mts Serine/threonine-protein phosphatase PP2A in Drosophila melanogaster

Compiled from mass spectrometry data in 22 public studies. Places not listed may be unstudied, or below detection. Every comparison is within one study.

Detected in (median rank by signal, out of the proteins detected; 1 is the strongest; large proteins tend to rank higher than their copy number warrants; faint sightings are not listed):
- preblastoderm embryo extract; rank 170 of 2500 (1 study)
- head; rank 720 of 5300 (3 studies, 530 to 930)
- larva; rank 770 of 5100 (2 studies, 370 to 1200)
- whole body; rank 780 of 4900 (2 studies, 760 to 800)
- prepupa; rank 1200 of 6900 (1 study)
- testis; rank 1200 of 5700 (1 study)
- flight muscle; rank 800 of 2200 (1 study)
- S2 cells (Drosophila melanogaster with Cricket paralysis virus); rank 720 of 1400 (1 study)
- S2 cells; rank 730 of 1400 (1 study)
- midgut; rank 780 of 1400 (3 studies, 640 to 860)
- female reproductive tract; rank 1100 of 1700 (1 study)
- male accessory gland; rank 1100 of 1600 (1 study)
- S2R+ cells; rank 2000 of 4200 (1 study)

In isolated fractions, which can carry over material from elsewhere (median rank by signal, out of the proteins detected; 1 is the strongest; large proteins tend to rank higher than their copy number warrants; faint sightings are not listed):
- L2-4 cells, cytoplasm; rank 440 of 3300 (1 study)
- L2-4 cells, soluble nuclear extract; rank 700 of 3800 (1 study)
- embryo, nucleus; rank 690 of 3600 (1 study)
- L2-4 cells, membranes; rank 770 of 3900 (1 study)
- L2-4 cells, chromatin; rank 760 of 3400 (1 study)

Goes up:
- P. entomophila infection (6 h) vs uninfected — dissected guts of adult male Drosophila melanogaster — 1.7x (n=5)
- P. entomophila infection (16 h) vs uninfected — dissected guts of adult male Drosophila melanogaster — 1.7x (n=5)
- P. entomophila infection (16 h) vs uninfected — dissected guts of adult female Drosophila melanogaster — 2.1x (n=5)

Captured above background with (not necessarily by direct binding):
- Sickie co-immunoprecipitation vs mCherry control — co-immunoprecipitates from Drosophila melanogaster tissue — quantified only in Sickie pull-down (n=3)
- anti-BRP immunoprecipitation vs IgG control — immunoprecipitates from synaptosome preparations of adult Drosophila melanogaster heads — 6.9x (n=4)
- GFP-Fbxo42 pull-down vs GFP alone — anti-GFP pull-downs from ovaries of Drosophila melanogaster expressing GFP-tagged proteins — 9.2x (n=2)
- FLAG-dIntS13 wild-type pull-down vs naive cells pull-down — anti-FLAG pull-downs from nuclear extracts of Drosophila S2 cells — 2.9x (n=3)